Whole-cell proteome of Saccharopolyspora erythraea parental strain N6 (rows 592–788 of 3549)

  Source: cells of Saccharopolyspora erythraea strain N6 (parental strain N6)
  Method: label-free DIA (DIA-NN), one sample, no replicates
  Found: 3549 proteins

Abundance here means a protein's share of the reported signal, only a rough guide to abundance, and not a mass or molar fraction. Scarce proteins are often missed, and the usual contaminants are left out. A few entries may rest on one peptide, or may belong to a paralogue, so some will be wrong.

  apt – Adenine phosphoribosyltransferase OtherID_A4FBB2_gene_apt | 330 ppm
  GCM10009533_37790 – Uncharacterized protein | 330 ppm
  GCM10009533_04720 – assimilatory sulfite reductase (ferredoxin) OtherID_A4F9S3_gene_nirA | 330 ppm
  hisH – Imidazole glycerol phosphate synthase subunit HisH OtherID_A4FLM1_gene_hisH | 330 ppm
  murF – UDP_N_acetylmuramoyl_tripeptide__D_alanyl_D_alanine ligase | 330 ppm
  GCM10009533_28930 – Polyprenyl synthetase family protein OtherID_A4FPS7_gene_SACE_6888 | 330 ppm
  secD – Protein translocase subunit SecD OtherID_A4FBB0_gene_secD | 330 ppm
  sdhC – Succinate dehydrogenase membrane subunit OtherID_A0ABP3N6Q2_gene_sdhC | 330 ppm
  hisC_1 – Histidinol_phosphate aminotransferase | 330 ppm
  GCM10009533_11970 – MarR family transcriptional regulator OtherID_A4FEU9_gene_SACE_3299 | 330 ppm
  argJ – Arginine biosynthesis bifunctional protein ArgJ OtherID_A4FKC6_gene_argJ | 330 ppm
  GCM10009533_63950 – MBL fold metallo_hydrolase OtherID_A4FKI0_gene_SACE_5316 | 330 ppm
  GCM10009533_09500 – Pyridoxal phosphate homeostasis protein OtherID_A4FLU2_gene_SACE_5833 | 320 ppm
  GCM10009533_30280 – site_specific DNA_methyltransferase (adenine_specific) | 320 ppm
  idi – Isopentenyl_diphosphate Delta_isomerase OtherID_A4FK76_gene_idi | 320 ppm
  GCM10009533_52860 – SAM_dependent methyltransferase OtherID_A4FB87_gene_SACE_2002 | 320 ppm
  GCM10009533_30770 – Serine hydrolase domain_containing protein | 320 ppm
  pyrC – Dihydroorotase OtherID_A4FBG2_gene_pyrC | 320 ppm
  eccD_1 – Type VII secretion integral membrane protein EccD OtherID_A4FPI2_gene_SACE_6793 | 320 ppm
  gcvP – Glycine dehydrogenase (decarboxylating) OtherID_A4FGD8_gene_gcvP1 | 320 ppm
  GCM10009533_67640 – Gfo_Idh_MocA family oxidoreductase OtherID_A4F7L6_gene_SACE_0698 | 320 ppm
  GCM10009533_38600 – histidine kinase OtherID_A4F779_gene_SACE_0557 | 320 ppm
  GCM10009533_33480 – ABC transporter ATP_binding protein OtherID_A4FQU3_gene_SACE_7260 | 320 ppm
  xylB – Xylulose kinase OtherID_A4F888_gene_xylB | 320 ppm
  GCM10009533_05160 – Histidine phosphatase family protein OtherID_A4F9N0_gene_SACE_1433 | 320 ppm
  SACE_5130 – site_specific DNA_methyltransferase (adenine_specific) | 320 ppm
  GCM10009533_04650 – PhoH_like protein OtherID_A4F9T0_gene_phoH | 320 ppm
  GCM10009533_13140 – Dihydrolipoamide acetyltransferase component of pyruvate dehydrogenase complex OtherID_A4FGQ0_gene_bkdC2 | 320 ppm
  GCM10009533_35840 – SDR family oxidoreductase OtherID_A4F6A3_gene_SACE_0225 | 310 ppm
  coaBC – Coenzyme A biosynthesis bifunctional protein CoaBC | 310 ppm
  SACE_0892 – Membrane protein insertase YidC | 310 ppm
  GCM10009533_00040 – Aldehyde dehydrogenase OtherID_A4FMZ7_gene_SACE_6249 | 310 ppm
  GCM10009533_27710 – GNAT family N_acetyltransferase OtherID_A4FAG4_gene_SACE_1721 | 310 ppm
  GCM10009533_20590 – Riboflavin synthase OtherID_A4FBK3_gene_ribC | 310 ppm
  speE – Polyamine aminopropyltransferase OtherID_A4F968_gene_speE | 310 ppm
  der – GTPase Der OtherID_A4FK97_gene_der | 310 ppm
  GCM10009533_51790 – NAD_glutamate dehydrogenase OtherID_A4F9C3_gene_gudB | 310 ppm
  GCM10009533_12200 – Hydrolase OtherID_A4FEX0_gene_pncA | 310 ppm
  murC – UDP_N_acetylmuramate__L_alanine ligase OtherID_A4FLV9_gene_murC | 310 ppm
  ilvN – Acetolactate synthase small subunit OtherID_A4FMQ6_gene_ilvN | 310 ppm
  GCM10009533_04220 – Malonyl CoA_acyl carrier protein transacylase | 310 ppm
  dapA_2 – 4_hydroxy_tetrahydrodipicolinate synthase OtherID_A4FA73_gene_dapA | 300 ppm
  trpB – Tryptophan synthase beta chain OtherID_A0ABP3M392_gene_trpB | 300 ppm
  SACE_6271 – Corrinoid adenosyltransferase OtherID_A0ABP3NNW4_gene_GCM10009533_55250 | 300 ppm
  GCM10009533_08370 – Acyl_CoA thioesterase 2 OtherID_A4FLH9_gene_tesB | 300 ppm
  GCM10009533_61930 – Nitroreductase family deazaflavin_dependent oxidoreductase OtherID_A4FDS1_gene_SACE_2918 | 300 ppm
  GCM10009533_21250 – ABC_F family ATP_binding cassette domain_containing protein OtherID_A4FBR8_gene_SACE_2187 | 300 ppm
  GCM10009533_04850 – Enoyl_CoA hydratase family protein OtherID_A4F9R1_gene_echA21 | 300 ppm
  GCM10009533_35240 – Decaprenyl_phosphate phosphoribosyltransferase OtherID_A4F646_gene_SACE_0168 | 300 ppm
  pdxH – Pyridoxine_pyridoxamine 5_phosphate oxidase OtherID_A4F7G2_gene_pdxH | 300 ppm
  GCM10009533_50890 – DEAD_DEAH box helicase OtherID_A4F6P7_gene_SACE_0373 | 300 ppm
  GCM10009533_27790 – FAD_dependent monooxygenase OtherID_A4FAH1_gene_SACE_1728 | 300 ppm
  GCM10009533_00180 – Uncharacterized protein | 300 ppm
  purA – Adenylosuccinate synthetase OtherID_A4FQK6_gene_purA | 300 ppm
  GCM10009533_35900 – Prephenate dehydrogenase OtherID_A4F6A9_gene_tyrA | 300 ppm
  dapC – Aminotransferase OtherID_A4F8G8_gene_dapC | 290 ppm
  GCM10009533_05000 – Propionate 3_nitronate monooxygenase | 290 ppm
  SACE_1062 – Ferritin_like domain_containing protein | 290 ppm
  GCM10009533_66830 – Hydantoinase_oxoprolinase family protein OtherID_A4FIC0_gene_SACE_4526 | 290 ppm
  GCM10009533_28470 – Histidine phosphatase family protein OtherID_A4FPX2_gene_SACE_6934 | 290 ppm
  ung – Uracil_DNA glycosylase | 290 ppm
  GCM10009533_38470 – Suppressor of fused_like domain_containing protein OtherID_A4F766_gene_SACE_0544 | 290 ppm
  GCM10009533_27430 – Acyl_CoA synthetase OtherID_A4FAD7_gene_SACE_1694 | 290 ppm
  GCM10009533_56620 – Cation diffusion facilitator family transporter OtherID_A4FNK0_gene_SACE_6456 | 290 ppm
  SACE_3979 – Dimethylallyltranstransferase _ geranyltranstransferase _ geranylgeranyl pyrophosphate synthetase OtherID_A0ABP3M8D6_gene_GCM10009533_12870 | 290 ppm
  GCM10009533_50070 – DUF3710 domain_containing protein OtherID_A4FAP8_gene_SACE_1808 | 290 ppm
  GCM10009533_20180 – Transporter OtherID_A4FBG3_gene_SACE_2081 | 290 ppm
  GCM10009533_26490 – Molybdopterin_dependent oxidoreductase OtherID_A4FK10_gene_SACE_5140 | 290 ppm
  GCM10009533_17800 – DUF742 domain_containing protein OtherID_A4FB41_gene_SACE_1955 | 280 ppm
  GCM10009533_43120 – Amidohydrolase OtherID_A4FC15_gene_SACE_2286 | 280 ppm
  cofD – 2_phospho_L_lactate transferase OtherID_A4FNL0_gene_SACE_6466 | 280 ppm
  GCM10009533_69810 – MaoC_like domain_containing protein OtherID_A4FNP1_gene_SACE_6497 | 280 ppm
  rlmB – 23S rRNA (Guanosine(2251)_2_O)_methyltransferase RlmB OtherID_A4F6W8_gene_SACE_0444 | 280 ppm
  murA – UDP_N_acetylglucosamine 1_carboxyvinyltransferase | 280 ppm
  GCM10009533_25290 – Methyltransferase OtherID_A4FIP4_gene_SACE_4650 | 280 ppm
  GCM10009533_05620 – Dihydrofolate synthase_folylpolyglutamate synthase OtherID_A4F9I4_gene_folC | 280 ppm
  folP_1 – Dihydropteroate synthase OtherID_A4F6S2_gene_folP | 280 ppm
  GCM10009533_43210 – Phosphocarrier protein HPr OtherID_A4FC06_gene_SACE_2276 | 280 ppm
  GCM10009533_35560 – Arabinosyltransferase domain_containing protein OtherID_A4F676_gene_embC | 280 ppm
  GCM10009533_03620 – Bifunctional RNase H_acid phosphatase OtherID_A4FA31_gene_SACE_1584 | 280 ppm
  GCM10009533_66580 – NAD(P)H_binding protein OtherID_A4F5U0_gene_SACE_0061 | 280 ppm
  nudC – NAD(+) diphosphatase OtherID_A4F8P8_gene_nudC | 280 ppm
  GCM10009533_28220 – Thioesterase family protein OtherID_A4FPZ8_gene_SACE_6961 | 270 ppm
  GCM10009533_13100 – Uncharacterized protein | 270 ppm
  GCM10009533_27260 – Methyltransferase domain_containing protein OtherID_A4FAC0_gene_SACE_1676 | 270 ppm
  map_3 – Methionine aminopeptidase | 270 ppm
  GCM10009533_65250 – Molybdopterin molybdenumtransferase OtherID_A4F7U2_gene_moeA1 | 270 ppm
  rbfA – Ribosome_binding factor A OtherID_A4FM32_gene_rbfA | 270 ppm
  SACE_4141 – 6_deoxyerythronolide_B synthase OtherID_Q5VKQ3_gene_GCM10009533_32650 | 270 ppm
  GCM10009533_15530 – Golgi phosphoprotein 3 GPP34 OtherID_A4FFE8_gene_SACE_3499 | 270 ppm
  GCM10009533_21610 – Iron_siderophore ABC transporter substrate_binding protein OtherID_A4FE37_gene_SACE_3034 | 270 ppm
  GCM10009533_46760 – Uncharacterized protein | 270 ppm
  ilvD_1 – Dihydroxy_acid dehydratase OtherID_A4FMQ9_gene_ilvD | 270 ppm
  GCM10009533_55090 – ATP synthase protein I OtherID_A4FN34_gene_SACE_6287 | 270 ppm
  thpD – Ectoine hydroxylase OtherID_A4F711_gene_ectD | 270 ppm
  paaB – 1,2_phenylacetyl_CoA epoxidase subunit B OtherID_A4FFJ4_gene_paaB | 270 ppm
  ddl – D_alanine__D_alanine ligase OtherID_A4FMM8_gene_ddl | 270 ppm
  purS – Phosphoribosylformylglycinamidine synthase subunit PurS OtherID_A4FQH7_gene_purS | 270 ppm
  paaA – 1,2_phenylacetyl_CoA epoxidase subunit A OtherID_A4FFJ3_gene_paaA1 | 270 ppm
  mltG – Endolytic murein transglycosylase | 270 ppm
  GCM10009533_18580 – NAD_dependent succinate_semialdehyde dehydrogenase OtherID_A4FG63_gene_gabD3 | 270 ppm
  GCM10009533_56610 – Amino acid permease OtherID_A4FNJ9_gene_SACE_6455 | 270 ppm
  GCM10009533_48330 – Universal stress protein OtherID_A4FL85_gene_uspA1 | 270 ppm
  GCM10009533_28480 – TlpA disulfide reductase family protein OtherID_A4FPX1_gene_ccsX | 270 ppm
  hemB – Delta_aminolevulinic acid dehydratase OtherID_A4FPY1_gene_hemB | 270 ppm
  GCM10009533_33300 – Broad_specificity linear acyl_CoA dehydrogenase FadE5 OtherID_A4FQS5_gene_fadE5 | 270 ppm
  GCM10009533_03940 – Biotin_dependent carboxyltransferase family protein OtherID_A4F9Z9_gene_SACE_1552 | 270 ppm
  GCM10009533_01170 – Lysophospholipid acyltransferase family protein OtherID_A4FMN6_gene_plsC | 270 ppm
  SACE_5964 – Cob(I)yrinic acid a,c_diamide adenosyltransferase | 270 ppm
  GCM10009533_32120 – Anti_sigma factor antagonist | 270 ppm
  eryK – Erythromycin C-12 hydroxylase | 270 ppm
  GCM10009533_35590 – ABC transporter permease | 260 ppm
  SACE_1020 – Cytokinin riboside 5_monophosphate phosphoribohydrolase | 260 ppm
  GCM10009533_33350 – Amidohydrolase OtherID_A4FQT0_gene_trzA_1 | 260 ppm
  GCM10009533_30490 – Bax inhibitor_1_YccA family protein OtherID_A4F854_gene_SACE_0895 | 260 ppm
  GCM10009533_46820 – Methyltransferase domain_containing protein OtherID_A4FQE2_gene_SACE_7108 | 260 ppm
  pyrF – Orotidine 5_phosphate decarboxylase OtherID_A4FBG6_gene_pyrF | 260 ppm
  GCM10009533_66640 – VOC family protein OtherID_A4FKU6_gene_SACE_5436 | 260 ppm
  pccB – Propionyl-CoA carboxylase beta chain | 260 ppm
  trpD – Anthranilate phosphoribosyltransferase | 260 ppm
  GCM10009533_00500 – THUMP_like domain_containing protein OtherID_A4FMV3_gene_SACE_6205 | 260 ppm
  GCM10009533_52900 – HIT domain_containing protein | 260 ppm
  GCM10009533_21300 – Immunity protein Imm1 | 260 ppm
  GCM10009533_67540 – histidine kinase OtherID_A4F7K8_gene_SACE_0690 | 260 ppm
  gcvT – Aminomethyltransferase OtherID_A4FLG1_gene_gcvT | 260 ppm
  GCM10009533_09890 – DUF3040 domain_containing protein OtherID_A4FLY0_gene_SACE_5872 | 250 ppm
  GCM10009533_69140 – LytR_CpsA_Psr regulator C_terminal domain_containing protein OtherID_A4F738_gene_SACE_0516 | 250 ppm
  GCM10009533_57530 – LacI family DNA_binding transcriptional regulator OtherID_A4F8A6_gene_rbsR | 250 ppm
  GCM10009533_50370 – Sulfurtransferase | 250 ppm
  pup – Prokaryotic ubiquitin_like protein Pup OtherID_A4FBY0_gene_pup1 | 250 ppm
  clpX_1 – ATP_dependent Clp protease ATP_binding subunit ClpX OtherID_A4F9F9_gene_clpX | 250 ppm
  obgE – GTPase Obg | 250 ppm
  GCM10009533_04760 – sulfate adenylyltransferase OtherID_A4F9S0_gene_cysN | 250 ppm
  GCM10009533_25650 – Prolyl oligopeptidase family serine peptidase OtherID_A4FK92_gene_SACE_5227 | 250 ppm
  GCM10009533_13780 – PepSY_associated TM helix domain_containing protein OtherID_A4FGI9_gene_SACE_3893 | 250 ppm
  GCM10009533_62950 – Aldolase_citrate lyase family protein OtherID_A4F8J9_gene_SACE_1042 | 250 ppm
  aroQ – 3_dehydroquinate dehydratase OtherID_A4FBE9_gene_aroQ | 250 ppm
  polA – DNA polymerase I | 250 ppm
  GCM10009533_38180 – Glycerol_3_phosphate dehydrogenase OtherID_A4FNQ9_gene_glpD_2 | 250 ppm
  GCM10009533_38590 – ABC transporter substrate_binding protein OtherID_A4F778_gene_SACE_0556 | 250 ppm
  thrB – Homoserine kinase OtherID_A4FN43_gene_thrB | 250 ppm
  GCM10009533_46440 – MBL fold metallo_hydrolase OtherID_A4FQI0_gene_SACE_7147 | 250 ppm
  GCM10009533_23170 – Sporulation protein YtfJ OtherID_A4FPE5_gene_SACE_6754 | 250 ppm
  GCM10009533_45910 – Metallophosphoesterase OtherID_A4F6I6_gene_SACE_0311 | 250 ppm
  GCM10009533_64130 – BCCT family transporter OtherID_A4F5V5_gene_SACE_0076 | 250 ppm
  msrA – Peptide methionine sulfoxide reductase MsrA OtherID_A4F5Y6_gene_msrA | 240 ppm
  GCM10009533_09080 – ABC transporter substrate_binding protein OtherID_A4FLP9_gene_SACE_5790 | 240 ppm
  aveBII – dTDP_glucose 4,6_dehydratase OtherID_Q54116_gene_rfbB | 240 ppm
  GCM10009533_68510 – TPR_repeat_containing protein OtherID_A4FKB8_gene_SACE_5253 | 240 ppm
  ispE – 4_diphosphocytidyl_2_C_methyl_D_erythritol kinase | 240 ppm
  eccB_1 – Type VII secretion protein EccB | 240 ppm
  nusB – Transcription antitermination protein NusB OtherID_A4FBF8_gene_nusB | 240 ppm
  GCM10009533_45240 – SDR family oxidoreductase OtherID_A4FJ45_gene_SACE_4805 | 240 ppm
  GCM10009533_09030 – Uncharacterized protein | 240 ppm
  psd – Phosphatidylserine decarboxylase proenzyme OtherID_A4F743_gene_psd | 240 ppm
  GCM10009533_39010 – DUF3027 family protein | 240 ppm
  GCM10009533_20510 – Transcription antitermination factor NusB | 240 ppm
  crgA – Cell division protein CrgA OtherID_A4F5R6_gene_crgA | 240 ppm
  GCM10009533_57620 – Family 2B encapsulin nanocompartment shell protein OtherID_A4FJE9_gene_SACE_4908 | 240 ppm
  GCM10009533_43810 – ATP_binding protein OtherID_A4FBU6_gene_SACE_2215 | 240 ppm
  murD – UDP_N_acetylmuramoylalanine__D_glutamate ligase | 240 ppm
  cobT – Nicotinate_nucleotide__dimethylbenzimidazole phosphoribosyltransferase OtherID_A4FA94_gene_cobT | 240 ppm
  GCM10009533_14290 – Bifunctional nuclease family protein OtherID_A4FGE0_gene_SACE_3844 | 240 ppm
  GCM10009533_50100 – DUF4193 domain_containing protein OtherID_A4FAP5_gene_SACE_1805 | 240 ppm
  GCM10009533_30740 – Patatin_like phospholipase family protein | 240 ppm
  lysA – Diaminopimelate decarboxylase OtherID_A4FN46_gene_lysA | 240 ppm
  ilvA_1 – L_threonine dehydratase OtherID_A4FHV0_gene_ilvA | 240 ppm
  GCM10009533_56900 – TIGR03089 family protein OtherID_A4FNM7_gene_SACE_6483 | 240 ppm
  GCM10009533_43270 – 5_3 exonuclease OtherID_A4FC00_gene_SACE_2270 | 240 ppm
  GCM10009533_46360 – Uncharacterized protein | 230 ppm
  GCM10009533_25590 – Phospholipid_glycerol acyltransferase domain_containing protein | 230 ppm
  GCM10009533_65510 – DhaL domain_containing protein OtherID_A4FKF4_gene_SACE_5290 | 230 ppm
  cysS – Cysteine--tRNA ligase | 230 ppm
  GCM10009533_31520 – GNAT family N_acetyltransferase OtherID_A4FNG8_gene_SACE_6423 | 230 ppm
  GCM10009533_01770 – Sugar porter family MFS transporter OtherID_A4FMH5_gene_SACE_6077 | 230 ppm
  GCM10009533_35620 – NAD(P)H_quinone oxidoreductase OtherID_A4F681_gene_SACE_0203 | 230 ppm
  GCM10009533_53850 – NAD_dependent epimerase_dehydratase family protein OtherID_A4FLF3_gene_SACE_5693 | 230 ppm
  paaC_1 – Phenylacetate_CoA oxygenase subunit PaaC OtherID_A4FFJ5_gene_SACE_3546 | 230 ppm
  pxpA – 5_oxoprolinase subunit A OtherID_A4F9Z7_gene_pxpA | 230 ppm
  GCM10009533_69790 – Hydroxymethylglutaryl_CoA lyase | 230 ppm
  GCM10009533_12680 – Glutamate synthase subunit beta OtherID_A4FGU3_gene_SACE_3997 | 230 ppm
  fmt – Methionyl_tRNA formyltransferase OtherID_A4FBJ4_gene_fmt | 230 ppm
  GCM10009533_56830 – Glycosyltransferase OtherID_A4FNM0_gene_SACE_6476 | 230 ppm
  purE – N5_carboxyaminoimidazole ribonucleotide mutase | 230 ppm
  lipA – Lipoyl synthase | 230 ppm
  GCM10009533_38260 – Molybdopterin molybdenumtransferase OtherID_A4F745_gene_moaA3 | 230 ppm
  GCM10009533_62830 – PH domain_containing protein OtherID_A4F8L1_gene_SACE_1054 | 230 ppm
  prfA – Peptide chain release factor 1 OtherID_A4FN39_gene_prfA | 230 ppm
  GCM10009533_42980 – Uncharacterized protein | 230 ppm
  GCM10009533_31670 – Uncharacterized protein | 230 ppm
  GCM10009533_18590 – (S)_3_amino_2_methylpropionate transaminase | 220 ppm
  GCM10009533_30830 – RHIM domain_containing protein OtherID_A4FN98_gene_SACE_6353 | 220 ppm
  GCM10009533_37170 – Metal_sensitive transcriptional regulator OtherID_A4FP03_gene_SACE_6612 | 220 ppm
  GCM10009533_29690 – Malonic semialdehyde reductase OtherID_A4F7Y1_gene_SACE_0815 | 220 ppm
  GCM10009533_66770 – Cation_translocating P_type ATPase OtherID_A4FIC6_gene_SACE_4532 | 220 ppm
  nadE – Glutamine_dependent NAD(+) synthetase OtherID_A4FA55_gene_nadE | 220 ppm
  GCM10009533_09160 – Rhodanese_like domain_containing protein | 220 ppm